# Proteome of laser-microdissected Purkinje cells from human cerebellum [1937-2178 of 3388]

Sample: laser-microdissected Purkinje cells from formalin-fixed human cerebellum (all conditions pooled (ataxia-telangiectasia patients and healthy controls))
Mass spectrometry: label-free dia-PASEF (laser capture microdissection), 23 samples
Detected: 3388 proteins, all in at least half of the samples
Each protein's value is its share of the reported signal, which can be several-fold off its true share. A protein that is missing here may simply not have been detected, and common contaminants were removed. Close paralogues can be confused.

| rank | gene | accession | protein | share (ppm) |
| --- | --- | --- | --- | --- |
| 1937 | ERGIC3 | Q9Y282 | Endoplasmic reticulum-Golgi intermediate compartment protein 3 | 79 |
| 1938 | ASPA | P45381 | Aspartoacylase | 79 |
| 1939 | AARS2 | Q5JTZ9 | Alanine--tRNA ligase, mitochondrial | 79 |
| 1940 | NRCAM | Q92823 | Neuronal cell adhesion molecule | 79 |
| 1941 | EHD2 | Q9NZN4 | EH domain-containing protein 2 | 79 |
| 1942 | TXNDC5 | Q8NBS9 | Thioredoxin domain-containing protein 5 | 79 |
| 1943 | NIBAN2 | Q96TA1 | Protein Niban 2 | 79 |
| 1944 | DUT | P33316 | Deoxyuridine 5'-triphosphate nucleotidohydrolase, mitochondrial | 79 |
| 1945 | ARHGAP5 | Q13017 | Rho GTPase-activating protein 5 | 79 |
| 1946 | MYO1C | O00159 | Unconventional myosin-Ic | 79 |
| 1947 | DOCK3 | Q8IZD9 | Dedicator of cytokinesis protein 3 | 78 |
| 1948 | GFPT1 | Q06210 | Glutamine--fructose-6-phosphate aminotransferase [isomerizing] 1 | 78 |
| 1949 | GAS7 | O60861 | Growth arrest-specific protein 7 | 78 |
| 1950 | ABCE1 | P61221 | ATP-binding cassette sub-family E member 1 | 78 |
| 1951 | PRPF3 | O43395 | U4/U6 small nuclear ribonucleoprotein Prp3 | 78 |
| 1952 | EPN1 | Q9Y6I3 | Epsin-1 | 78 |
| 1953 | C4A/C4B | P0C0L4 | Complement C4-A | 78 |
| 1954 | KCNAB1 | Q14722 | Voltage-gated potassium channel subunit beta-1 | 78 |
| 1955 | EIF5A2 | Q9GZV4 | Eukaryotic translation initiation factor 5A-2 | 78 |
| 1956 | LRRC40 | Q9H9A6 | Leucine-rich repeat-containing protein 40 | 78 |
| 1957 | SMARCE1 | Q969G3 | SWI/SNF-related matrix-associated actin-dependent regulator of chromatin subfamily E member 1 | 78 |
| 1958 | TOMM70 | O94826 | Mitochondrial import receptor subunit TOM70 | 78 |
| 1959 | DNAJB4 | Q9UDY4 | DnaJ homolog subfamily B member 4 | 78 |
| 1960 | EHD4 | Q9H223 | EH domain-containing protein 4 | 78 |
| 1961 | IDE | P14735 | Insulin-degrading enzyme | 78 |
| 1962 | SYBU | Q9NX95 | Syntabulin | 78 |
| 1963 | GMDS | O60547 | GDP-mannose 4,6 dehydratase | 78 |
| 1964 | MYL4 | P12829 | Myosin light chain 4 | 78 |
| 1965 | NUDT5 | Q9UKK9 | ADP-sugar pyrophosphatase | 78 |
| 1966 | HAPLN1 | P10915 | Hyaluronan and proteoglycan link protein 1 | 78 |
| 1967 | LRP1 | Q07954 | Prolow-density lipoprotein receptor-related protein 1 | 78 |
| 1968 | RPA2 | P15927 | Replication protein A 32 kDa subunit | 77 |
| 1969 | WFDC12 | Q8WWY7 | WAP four-disulfide core domain protein 12 | 77 |
| 1970 | DDX21 | Q9NR30 | Nucleolar RNA helicase 2 | 77 |
| 1971 | RABL6 | Q3YEC7 | Rab-like protein 6 | 77 |
| 1972 | PDIA4 | P13667 | Protein disulfide-isomerase A4 | 77 |
| 1973 | NFU1 | Q9UMS0 | NFU1 iron-sulfur cluster scaffold homolog, mitochondrial | 77 |
| 1974 | CTSB | P07858 | Cathepsin B | 77 |
| 1975 | ASPSCR1 | Q9BZE9 | Tether containing UBX domain for GLUT4 | 77 |
| 1976 | SAFB | Q15424 | Scaffold attachment factor B1 | 77 |
| 1977 | COMT | P21964 | Catechol O-methyltransferase | 77 |
| 1978 | TMEM65 | Q6PI78 | Transmembrane protein 65 | 77 |
| 1979 | ARPC3 | O15145 | Actin-related protein 2/3 complex subunit 3 | 77 |
| 1980 | BCKDHB | P21953 | 2-oxoisovalerate dehydrogenase subunit beta, mitochondrial | 77 |
| 1981 | PIK3R1 | P27986 | Phosphatidylinositol 3-kinase regulatory subunit alpha | 77 |
| 1982 | TSN | Q15631 | Translin | 77 |
| 1983 | SCYL1 | Q96KG9 | N-terminal kinase-like protein | 77 |
| 1984 | VBP1 | P61758 | Prefoldin subunit 3 | 77 |
| 1985 | NOS1 | P29475 | Nitric oxide synthase 1 | 77 |
| 1986 | SKIC2 | Q15477 | Superkiller complex protein 2 | 76 |
| 1987 | AAK1 | Q2M2I8 | AP2-associated protein kinase 1 | 76 |
| 1988 | MECP2 | P51608 | Methyl-CpG-binding protein 2 | 76 |
| 1989 | ATPAF1 | Q5TC12 | ATP synthase mitochondrial F1 complex assembly factor 1 | 76 |
| 1990 | RBFOX2/RBFOX1 | O43251 | RNA binding protein fox-1 homolog 2 | 76 |
| 1991 | FLII | Q13045 | Protein flightless-1 homolog | 76 |
| 1992 | PPM1B | O75688 | Protein phosphatase 1B | 76 |
| 1993 | OSBPL1A | Q9BXW6 | Oxysterol-binding protein-related protein 1 | 76 |
| 1994 | TUBG1 | P23258 | Tubulin gamma-1 chain | 76 |
| 1995 | RBM12B | Q8IXT5 | RNA-binding protein 12B | 76 |
| 1996 | CLPB | Q9H078 | Mitochondrial disaggregase | 76 |
| 1997 | DYNC1LI2 | O43237 | Cytoplasmic dynein 1 light intermediate chain 2 | 75 |
| 1998 | CHID1 | Q9BWS9 | Chitinase domain-containing protein 1 | 75 |
| 1999 | HNRNPUL1 | Q9BUJ2 | Heterogeneous nuclear ribonucleoprotein U-like protein 1 | 75 |
| 2000 | UQCC2 | Q9BRT2 | Ubiquinol-cytochrome c reductase complex assembly factor 2 | 75 |
| 2001 | LINGO3 | P0C6S8 | Leucine-rich repeat and immunoglobulin-like domain-containing nogo receptor-interacting protein 3 | 75 |
| 2002 | SPTLC1 | O15269 | Serine palmitoyltransferase 1 | 75 |
| 2003 | NUP85 | Q9BW27 | Nuclear pore complex protein Nup85 | 75 |
| 2004 | UBASH3B | Q8TF42 | Ubiquitin-associated and SH3 domain-containing protein B | 75 |
| 2005 | TRAPPC9 | Q96Q05 | Trafficking protein particle complex subunit 9 | 75 |
| 2006 | ASMTL | O95671 | Probable bifunctional dTTP/UTP pyrophosphatase/methyltransferase protein | 75 |
| 2007 | CCDC22 | O60826 | Coiled-coil domain-containing protein 22 | 75 |
| 2008 | YLPM1 | P49750 | YLP motif-containing protein 1 | 75 |
| 2009 | SERPINA3 | P01011 | Alpha-1-antichymotrypsin | 75 |
| 2010 | TRIM25 | Q14258 | E3 ubiquitin/ISG15 ligase TRIM25 | 75 |
| 2011 | HERC1 | Q15751 | Probable E3 ubiquitin-protein ligase HERC1 | 75 |
| 2012 | GTF3C5 | Q9Y5Q8 | General transcription factor 3C polypeptide 5 | 75 |
| 2013 | TAPT1 | Q6NXT6 | Transmembrane anterior posterior transformation protein 1 homolog | 75 |
| 2014 | IPO9 | Q96P70 | Importin-9 | 75 |
| 2015 | ARHGAP1 | Q07960 | Rho GTPase-activating protein 1 | 75 |
| 2016 | SKP1 | P63208 | S-phase kinase-associated protein 1 | 74 |
| 2017 | RAB3D | O95716 | Ras-related protein Rab-3D | 74 |
| 2018 | IGLC2/IGLC3 | P0DOY2 | Immunoglobulin lambda constant 2 | 74 |
| 2019 | TRAPPC10 | P48553 | Trafficking protein particle complex subunit 10 | 74 |
| 2020 | SARS2 | Q9NP81 | Serine--tRNA ligase, mitochondrial | 74 |
| 2021 | NTM | Q9P121 | Neurotrimin | 74 |
| 2022 | EIF4G2 | P78344 | Eukaryotic translation initiation factor 4 gamma 2 | 74 |
| 2023 | CPSF7 | Q8N684 | Cleavage and polyadenylation specificity factor subunit 7 | 74 |
| 2024 | KIT | P10721 | Mast/stem cell growth factor receptor Kit | 74 |
| 2025 | ADH5 | P11766 | Alcohol dehydrogenase class-3 | 74 |
| 2026 | GRM1 | Q13255 | Metabotropic glutamate receptor 1 | 74 |
| 2027 | APOL2 | Q9BQE5 | Apolipoprotein L2 | 74 |
| 2028 | EGFR | P00533 | Epidermal growth factor receptor | 74 |
| 2029 | RAB12 | Q6IQ22 | Ras-related protein Rab-12 | 74 |
| 2030 | APOA4 | P06727 | Apolipoprotein A-IV | 74 |
| 2031 | ACTL6B | O94805 | Actin-like protein 6B | 74 |
| 2032 | CBLN1 | P23435 | Cerebellin-1 | 73 |
| 2033 | EIF2S2 | P20042 | Eukaryotic translation initiation factor 2 subunit 2 | 73 |
| 2034 | LIPE | Q05469 | Hormone-sensitive lipase | 73 |
| 2035 | UCHL3 | P15374 | Ubiquitin carboxyl-terminal hydrolase isozyme L3 | 73 |
| 2036 | BPNT1 | O95861 | 3'(2'),5'-bisphosphate nucleotidase 1 | 73 |
| 2037 | EIF6 | P56537 | Eukaryotic translation initiation factor 6 | 73 |
| 2038 | ACADM | P11310 | Medium-chain specific acyl-CoA dehydrogenase, mitochondrial | 73 |
| 2039 | PALM2AKAP2 | Q9Y2D5 | PALM2-AKAP2 fusion protein | 73 |
| 2040 | GSTM5 | P46439 | Glutathione S-transferase Mu 5 | 73 |
| 2041 | ALDH18A1 | P54886 | Delta-1-pyrroline-5-carboxylate synthase | 73 |
| 2042 | LASP1 | Q14847 | LIM and SH3 domain protein 1 | 73 |
| 2043 | RDX | P35241 | Radixin | 73 |
| 2044 | ZC3H7B | Q9UGR2 | Zinc finger CCCH domain-containing protein 7B | 73 |
| 2045 | LAMP1 | P11279 | Lysosome-associated membrane glycoprotein 1 | 73 |
| 2046 | BSPRY | Q5W0U4 | B box and SPRY domain-containing protein | 73 |
| 2047 | NFIA | Q12857 | Nuclear factor 1 A-type | 73 |
| 2048 | BRSK1 | Q8TDC3 | Serine/threonine-protein kinase BRSK1 | 73 |
| 2049 | HNRNPF | P52597 | Heterogeneous nuclear ribonucleoprotein F | 73 |
| 2050 | AIDA | Q96BJ3 | Axin interactor, dorsalization-associated protein | 73 |
| 2051 | PDCD5 | O14737 | Programmed cell death protein 5 | 72 |
| 2052 | SLC44A1 | Q8WWI5 | Choline transporter-like protein 1 | 72 |
| 2053 | SYT7 | O43581 | Synaptotagmin-7 | 72 |
| 2054 | POLR2A | P24928 | DNA-directed RNA polymerase II subunit RPB1 | 72 |
| 2055 | FHIT | P49789 | Bis(5'-adenosyl)-triphosphatase | 72 |
| 2056 | GMPR2 | Q9P2T1 | GMP reductase 2 | 72 |
| 2057 | SYNGAP1 | Q96PV0 | Ras/Rap GTPase-activating protein SynGAP | 72 |
| 2058 | PUF60 | Q9UHX1 | Poly(U)-binding-splicing factor PUF60 | 72 |
| 2059 | SURF4 | O15260 | Surfeit locus protein 4 | 72 |
| 2060 | POMGNT2 | Q8NAT1 | Protein O-linked-mannose beta-1,4-N-acetylglucosaminyltransferase 2 | 72 |
| 2061 | CALR | P27797 | Calreticulin | 72 |
| 2062 | BAG3 | O95817 | BAG family molecular chaperone regulator 3 | 72 |
| 2063 | ACTN1 | P12814 | Alpha-actinin-1 | 72 |
| 2064 | SLC41A3 | Q96GZ6 | Solute carrier family 41 member 3 | 72 |
| 2065 | TACC1 | O75410 | Transforming acidic coiled-coil-containing protein 1 | 72 |
| 2066 | AP3M1 | Q9Y2T2 | AP-3 complex subunit mu-1 | 72 |
| 2067 | OCRL | Q01968 | Inositol polyphosphate 5-phosphatase OCRL | 72 |
| 2068 | NRBP1 | Q9UHY1 | Nuclear receptor-binding protein | 72 |
| 2069 | ANKH | Q9HCJ1 | Mineralization regulator ANKH | 72 |
| 2070 | PPCS | Q9HAB8 | Phosphopantothenate--cysteine ligase | 72 |
| 2071 | LYSMD2 | Q8IV50 | LysM and putative peptidoglycan-binding domain-containing protein 2 | 72 |
| 2072 | S100A16 | Q96FQ6 | Protein S100-A16 | 71 |
| 2073 | USP9X | Q93008 | Ubiquitin carboxyl-terminal hydrolase 9X | 71 |
| 2074 | YOD1 | Q5VVQ6 | Ubiquitin thioesterase OTU1 | 71 |
| 2075 | PSIP1 | O75475 | PC4 and SFRS1-interacting protein | 71 |
| 2076 | NAT10 | Q9H0A0 | RNA cytidine acetyltransferase | 71 |
| 2077 | MCCC1 | Q96RQ3 | Methylcrotonoyl-CoA carboxylase subunit alpha, mitochondrial | 71 |
| 2078 | MROH1 | Q8NDA8 | Maestro heat-like repeat-containing protein family member 1 | 71 |
| 2079 | KBTBD6 | Q86V97 | Kelch repeat and BTB domain-containing protein 6 | 71 |
| 2080 | TIMM9 | Q9Y5J7 | Mitochondrial import inner membrane translocase subunit Tim9 | 71 |
| 2081 | RALYL | Q86SE5 | RNA-binding Raly-like protein | 71 |
| 2082 | HMG20A | Q9NP66 | High mobility group protein 20A | 71 |
| 2083 | PNPLA8 | Q9NP80 | Calcium-independent phospholipase A2-gamma | 71 |
| 2084 | DAP3 | P51398 | Small ribosomal subunit protein mS29 | 71 |
| 2085 | PDE5A | O76074 | cGMP-specific 3',5'-cyclic phosphodiesterase | 71 |
| 2086 | MAP3K5 | Q99683 | Mitogen-activated protein kinase kinase kinase 5 | 71 |
| 2087 | SLC6A11 | P48066 | Sodium- and chloride-dependent GABA transporter 3 | 71 |
| 2088 | FYTTD1 | Q96QD9 | UAP56-interacting factor | 71 |
| 2089 | NCSTN | Q92542 | Nicastrin | 71 |
| 2090 | COMMD2 | Q86X83 | COMM domain-containing protein 2 | 71 |
| 2091 | LPL | P06858 | Lipoprotein lipase | 71 |
| 2092 | MYLK | Q15746 | Myosin light chain kinase, smooth muscle | 71 |
| 2093 | PLGRKT | Q9HBL7 | Plasminogen receptor (KT) | 70 |
| 2094 | CMBL | Q96DG6 | Carboxymethylenebutenolidase homolog | 70 |
| 2095 | TMED7 | Q9Y3B3 | Transmembrane emp24 domain-containing protein 7 | 70 |
| 2096 | USP4 | Q13107 | Ubiquitin carboxyl-terminal hydrolase 4 | 70 |
| 2097 | SERPINB1 | P30740 | Leukocyte elastase inhibitor | 70 |
| 2098 | RDH11 | Q8TC12 | Retinol dehydrogenase 11 | 70 |
| 2099 | KIF5B | P33176 | Kinesin-1 heavy chain | 70 |
| 2100 | SLC25A27 | O95847 | Mitochondrial uncoupling protein 4 | 70 |
| 2101 | EIF4H | Q15056 | Eukaryotic translation initiation factor 4H | 70 |
| 2102 | ENDOD1 | O94919 | Endonuclease domain-containing 1 protein | 70 |
| 2103 | CLPX | O76031 | ATP-dependent clpX-like chaperone, mitochondrial | 70 |
| 2104 | ITPKB | P27987 | Inositol-trisphosphate 3-kinase B | 70 |
| 2105 | EXOC3 | O60645 | Exocyst complex component 3 | 70 |
| 2106 | NARS2 | Q96I59 | Asparaginyl-tRNA synthetase | 70 |
| 2107 | RPL37A | P61513 | Large ribosomal subunit protein eL43 | 70 |
| 2108 | APPL1 | Q9UKG1 | DCC-interacting protein 13-alpha | 70 |
| 2109 | CPT1A | P50416 | Carnitine O-palmitoyltransferase 1, liver isoform | 70 |
| 2110 | IST1 | P53990 | IST1 homolog | 70 |
| 2111 | DIPK2A | Q8NDZ4 | Divergent protein kinase domain 2A | 70 |
| 2112 | BRAF | P15056 | Serine/threonine-protein kinase B-raf | 70 |
| 2113 | EIF2B3 | Q9NR50 | Translation initiation factor eIF2B subunit gamma | 70 |
| 2114 | TPP1 | O14773 | Tripeptidyl-peptidase 1 | 69 |
| 2115 | ADAP1 | O75689 | Arf-GAP with dual PH domain-containing protein 1 | 69 |
| 2116 | STK38L | Q9Y2H1 | Serine/threonine-protein kinase 38-like | 69 |
| 2117 | DMXL2 | Q8TDJ6 | DmX-like protein 2 | 69 |
| 2118 | USP11 | P51784 | Ubiquitin carboxyl-terminal hydrolase 11 | 69 |
| 2119 | CDC5L | Q99459 | Cell division cycle 5-like protein | 69 |
| 2120 | CADPS2 | Q86UW7 | Calcium-dependent secretion activator 2 | 69 |
| 2121 | HIBADH | P31937 | 3-hydroxyisobutyrate dehydrogenase, mitochondrial | 69 |
| 2122 | VPS26C | O14972 | Vacuolar protein sorting-associated protein 26C | 69 |
| 2123 | ESYT2 | A0FGR8 | Extended synaptotagmin-2 | 69 |
| 2124 | STX17 | P56962 | Syntaxin-17 | 68 |
| 2125 | NEGR1 | Q7Z3B1 | Neuronal growth regulator 1 | 68 |
| 2126 | TP53BP1 | Q12888 | TP53-binding protein 1 | 68 |
| 2127 | TIMM10B | Q9Y5J6 | Mitochondrial import inner membrane translocase subunit Tim10 B | 68 |
| 2128 | NFIB | O00712 | Nuclear factor 1 B-type | 68 |
| 2129 | CLASP1 | Q7Z460 | CLIP-associating protein 1 | 68 |
| 2130 | SEC23IP | Q9Y6Y8 | SEC23-interacting protein | 68 |
| 2131 | SEZ6L2 | Q6UXD5 | Seizure 6-like protein 2 | 68 |
| 2132 | DCPS | Q96C86 | m7GpppX diphosphatase | 68 |
| 2133 | MFAP1 | P55081 | Microfibrillar-associated protein 1 | 68 |
| 2134 | TRIP11 | Q15643 | Thyroid receptor-interacting protein 11 | 68 |
| 2135 | PDK2 | Q15119 | [Pyruvate dehydrogenase (acetyl-transferring)] kinase isozyme 2, mitochondrial | 68 |
| 2136 | ARFIP2 | P53365 | Arfaptin-2 | 68 |
| 2137 | MRPS23 | Q9Y3D9 | Small ribosomal subunit protein mS23 | 68 |
| 2138 | RAD23A | P54725 | UV excision repair protein RAD23 homolog A | 68 |
| 2139 | CCDC124 | Q96CT7 | Coiled-coil domain-containing protein 124 | 68 |
| 2140 | ENDOG | Q14249 | Endonuclease G, mitochondrial | 68 |
| 2141 | RER1 | O15258 | Protein RER1 | 68 |
| 2142 | DIPK1B | Q5VUD6 | Divergent protein kinase domain 1B | 67 |
| 2143 | PCSK1N | Q9UHG2 | ProSAAS | 67 |
| 2144 | ERH | P84090 | Enhancer of rudimentary homolog | 67 |
| 2145 | S100A11 | P31949 | Protein S100-A11 | 67 |
| 2146 | SARM1 | Q6SZW1 | NAD(+) hydrolase SARM1 | 67 |
| 2147 | TLN1 | Q9Y490 | Talin-1 | 67 |
| 2148 | PUS1 | Q9Y606 | Pseudouridylate synthase 1 homolog | 67 |
| 2149 | MAP1LC3B2/MAP1LC3B | A6NCE7 | Microtubule-associated protein 1 light chain 3 beta 2 | 67 |
| 2150 | SETD7 | Q8WTS6 | Histone-lysine N-methyltransferase SETD7 | 67 |
| 2151 | APOA1 | P02647 | Apolipoprotein A-I | 67 |
| 2152 | ATP2A1 | O14983 | Sarcoplasmic/endoplasmic reticulum calcium ATPase 1 | 67 |
| 2153 | TAOK1 | Q7L7X3 | Serine/threonine-protein kinase TAO1 | 67 |
| 2154 | GSPT1 | P15170 | Eukaryotic peptide chain release factor GTP-binding subunit ERF3A | 67 |
| 2155 | WDR36 | Q8NI36 | WD repeat-containing protein 36 | 67 |
| 2156 | FAM162A | Q96A26 | Protein FAM162A | 67 |
| 2157 | ACBD3 | Q9H3P7 | Golgi resident protein GCP60 | 67 |
| 2158 | IMPA2 | O14732 | Inositol monophosphatase 2 | 67 |
| 2159 | AP3M2 | P53677 | AP-3 complex subunit mu-2 | 67 |
| 2160 | EPHX2 | P34913 | Bifunctional epoxide hydrolase 2 | 67 |
| 2161 | VPS33A | Q96AX1 | Vacuolar protein sorting-associated protein 33A | 66 |
| 2162 | DKC1 | O60832 | H/ACA ribonucleoprotein complex subunit DKC1 | 66 |
| 2163 | FBXL15 | Q9H469 | F-box/LRR-repeat protein 15 | 66 |
| 2164 | MRAS | O14807 | Ras-related protein M-Ras | 66 |
| 2165 | SIN3A | Q96ST3 | Paired amphipathic helix protein Sin3a | 66 |
| 2166 | CTR9 | Q6PD62 | RNA polymerase-associated protein CTR9 homolog | 66 |
| 2167 | MRPL39 | Q9NYK5 | Large ribosomal subunit protein mL39 | 66 |
| 2168 | DERA | Q9Y315 | Deoxyribose-phosphate aldolase | 66 |
| 2169 | SNX4 | O95219 | Sorting nexin-4 | 66 |
| 2170 | CC2D1A | Q6P1N0 | Coiled-coil and C2 domain-containing protein 1A | 66 |
| 2171 | PSME3 | P61289 | Proteasome activator complex subunit 3 | 66 |
| 2172 | PAIP1 | Q9H074 | Polyadenylate-binding protein-interacting protein 1 | 66 |
| 2173 | PSME1 | Q06323 | Proteasome activator complex subunit 1 | 66 |
| 2174 | ANXA4 | P09525 | Annexin A4 | 66 |
| 2175 | STAT1 | P42224 | Signal transducer and activator of transcription 1-alpha/beta | 66 |
| 2176 | TRAPPC4 | Q9Y296 | Trafficking protein particle complex subunit 4 | 66 |
| 2177 | SERPINA1 | P01009 | Alpha-1-antitrypsin | 66 |
| 2178 | LIG3 | P49916 | DNA ligase 3 | 66 |